## Positive-mode metabolites in LPS-primed mouse peritoneal macrophages not exposed to target cells (4 h)

Peritoneal macrophages from mice were purified by adhesion and primed with bacterial lipopolysaccharide (LPS) to give an inflammatory state. These control cells were never offered target cells. They were sorted alongside macrophages that had been fed cells, then pelleted and extracted for small-molecule analysis by liquid chromatography–mass spectrometry in positive ion mode.

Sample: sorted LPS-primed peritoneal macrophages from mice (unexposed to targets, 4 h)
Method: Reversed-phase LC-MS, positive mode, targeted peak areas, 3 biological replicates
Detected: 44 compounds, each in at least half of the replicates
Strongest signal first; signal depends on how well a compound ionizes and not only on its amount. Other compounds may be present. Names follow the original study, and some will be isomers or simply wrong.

| Rank | Name |
| --- | --- |
| 1 | Spermidine |
| 2 | Choline |
| 3 | Nicotinamide |
| 4 | Adenosine |
| 5 | Glycine |
| 6 | Putrescine |
| 7 | Creatine |
| 8 | Leucine |
| 9 | Valine |
| 10 | Spermine |
| 11 | Proline |
| 12 | Acetylcholine |
| 13 | Glutamic acid |
| 14 | Tryptophan |
| 15 | Phosphoserine |
| 16 | Citrulline |
| 17 | 5-Oxoproline |
| 18 | Phenylalanine |
| 19 | Glutamine |
| 20 | Uracil |
| 21 | cIMP |
| 22 | Tyrosine |
| 23 | trans-4-Hydroxyproline |
| 24 | 4-Acetamidobutanoic acid |
| 25 | Hypoxanthine |
| 26 | Picolinic acid |
| 27 | Glucosamine |
| 28 | Methionine |
| 29 | Lysine |
| 30 | Cysteine |
| 31 | Inosine |
| 32 | Ornithine |
| 33 | Threonine |
| 34 | Adenine |
| 35 | Thymine |
| 36 | Guanosine |
| 37 | Arginine |
| 38 | Xanthine |
| 39 | Sphingosine |
| 40 | Thymidine |
| 41 | Methionine sulfoxide |
| 42 | Norepinephrine |
| 43 | Guanine |
| 44 | Pyridoxamine |

The polyamine spermidine ranks near the top, well above its precursor putrescine and its product spermine. Choline, nicotinamide and free amino acids such as glycine, leucine and valine are also prominent. Peak areas depend on how well each compound ionizes, so ranks between different compounds are only a rough guide to amount.